**TG 40:1**

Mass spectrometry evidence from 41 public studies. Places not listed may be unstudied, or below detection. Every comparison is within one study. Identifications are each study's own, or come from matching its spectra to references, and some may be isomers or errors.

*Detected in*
blood plasma (Homo sapiens)	11 studies
blood serum (Homo sapiens)	5 studies
liver (Mus musculus)	3 studies
subcutaneous adipose tissue (Homo sapiens)	2 studies
sciatic nerve (Mus musculus)	2 studies
blood plasma (Mus musculus)	2 studies
pons (Mus musculus)	2 studies
lung airways (Mus musculus)	2 studies
blood plasma (Rattus norvegicus)	2 studies
eggs (Aedes albopictus)	1 study
GSC 8-11 cells (Homo sapiens)	1 study
pancreatic cyst fluid (Homo sapiens)	1 study
visceral adipose tissue (Homo sapiens)	1 study
aortic valve (Homo sapiens)	1 study
dorsal root ganglion (Mus musculus)	1 study
skeletal muscle (Mus musculus)	1 study
kidney (Mus musculus)	1 study
cerebral cortex (Mus musculus)	1 study
cerebellum (Mus musculus)	1 study
hippocampus (Mus musculus)	1 study
hypothalamus (Mus musculus)	1 study
medulla (Mus musculus)	1 study
midbrain (Mus musculus)	1 study
olfactory bulb (Mus musculus)	1 study
thalamus (Mus musculus)	1 study
basal ganglia (Mus musculus)	1 study
heart (Mus musculus)	1 study
inguinal adipose tissue (Mus musculus)	1 study
perigonadal adipose tissue (Mus musculus)	1 study
feces (Mus musculus)	1 study
supraspinatus muscle (Rattus norvegicus)	1 study
distal colon (Rattus norvegicus)	1 study
colon (Rattus norvegicus)	1 study
intestinal neoplasm (Rattus norvegicus)	1 study
gastrocnemius muscle (Rattus norvegicus)	1 study
kidney (Rattus norvegicus)	1 study
lung (Rattus norvegicus)	1 study

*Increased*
bicuspid aortic valve tissue from male patients with fibro-calcific aortic valve disease; calcific vs mildly diseased section: 5-fold (n=4)
blood plasma of healthy adults in a meal-challenge crossover study; 2 h after GLA-rich meal vs fasting baseline: 4.7-fold (n=22)
blood plasma of healthy adults in a meal-challenge crossover study; 2 h after control fat meal vs fasting baseline: 7.3-fold (n=20)
blood plasma of healthy adult volunteers; 2 h vs 0 h after a control-fat meal: 7.7-fold (n=20)
blood plasma of healthy adult volunteers; 4 h vs 0 h after a control-fat meal: 4.4-fold (n=20)
blood plasma of healthy adult volunteers; 2 h vs 0 h after a gamma-linolenic acid (borage oil) meal: 5-fold (n=22)
blood plasma of healthy adult volunteers; 4 h vs 0 h after a gamma-linolenic acid (borage oil) meal: 3.4-fold (n=22)
blood plasma of healthy adults; 2 h after control fat meal vs before the meal: 6.2-fold (n=20)
blood plasma of healthy adults; 4 h after control fat meal vs before the meal: 3.5-fold (n=20)
blood plasma of healthy adults; 2 h after GLA-rich borage oil meal vs before the meal: 4.6-fold (n=22)
blood plasma of healthy adults; 4 h after GLA-rich borage oil meal vs before the meal: 2.3-fold (n=22)
blood plasma of healthy adults; 2 h vs 0 h after control fat meal: 5.4-fold (n=20)
blood plasma of healthy adults; 4 h vs 0 h after control fat meal: 3.7-fold (n=20)
blood plasma of healthy adults; 2 h vs 0 h after gamma-linolenic acid fat meal: 3.7-fold (n=22)
blood plasma of healthy adults; 4 h vs 0 h after gamma-linolenic acid fat meal: 2.3-fold (n=22)
blood plasma of healthy adult volunteers; 2 h after GLA fat meal vs baseline: 21-fold (n=22)
blood plasma of healthy adult volunteers; 4 h after GLA fat meal vs baseline: 12-fold (n=22)
blood plasma of healthy adult volunteers; 2 h after control fat meal vs baseline: 32-fold (n=20)
blood plasma of healthy adult volunteers; 4 h after control fat meal vs baseline: 20-fold (n=20)
blood plasma of healthy adult humans; 2 h vs 0 h after control fat meal: 33-fold (n=20)
blood plasma of healthy adult humans; 4 h vs 0 h after control fat meal: 20-fold (n=20)
blood plasma of healthy adult humans; 2 h vs 0 h after gamma-linolenic acid fat meal: 19-fold (n=22)
blood plasma of healthy adult humans; 4 h vs 0 h after gamma-linolenic acid fat meal: 11-fold (n=22)
blood plasma of healthy adults; 2 h after control fat meal vs before the meal: 39-fold (n=20)
blood plasma of healthy adults; 4 h after control fat meal vs before the meal: 23-fold (n=20)
blood plasma of healthy adults; 2 h after GLA-rich borage oil meal vs before the meal: 30-fold (n=22)
blood plasma of healthy adults; 4 h after GLA-rich borage oil meal vs before the meal: 16-fold (n=22)
blood plasma of rats fed a high-fat diet; after meal vs before meal, high-fat diet: 17-fold (n=10)
dorsal root ganglia of male C57BL/6 mice; diet reversal to 10% fat vs continued high-fat diet, both with streptozotocin, at 24 weeks: 2.3-fold (n=10)
microdissected lung airways of adult male BALB/c mice; ozone vs filtered air, saline-sensitized: 2.3-fold (n=8)
left supraspinatus muscle of rats; 10 days after rotator cuff tear vs before tear: 7.9-fold (n=5)
left supraspinatus muscle of rats; 30 days after rotator cuff tear vs before tear: 12-fold (n=5)
left supraspinatus muscle of rats; 60 days after rotator cuff tear vs before tear: 47-fold (n=5)

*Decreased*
plasma of obese postmenopausal breast cancer survivors on the Ornish diet weight-loss program; 1 month vs baseline on the Ornish diet: 6.6-fold (n=10)
plasma of obese postmenopausal breast cancer survivors on the Ornish diet weight-loss program; 6 months vs baseline on the Ornish diet: 6.4-fold (n=10)
blood plasma of male C57BL/6 mice; diet reversal to 10% fat vs continued high-fat diet, at 24 weeks: 3.2-fold (n=8)
blood plasma of rats fed a high-fat diet vs blood plasma of rats fed a low-fat control diet; high-fat diet vs low-fat control diet, before meal: 5.7-fold (n=10)
colon of rats; fish oil vs no fish oil, both with AOM: 2.8-fold (n=3)
dorsal root ganglia of male C57BL/6 mice; high-fat diet vs control diet, at 24 weeks: 2-fold (n=10)
microdissected lung airways of adult male BALB/c mice; house dust mite sensitization vs saline, filtered air: 1.6-fold (n=8)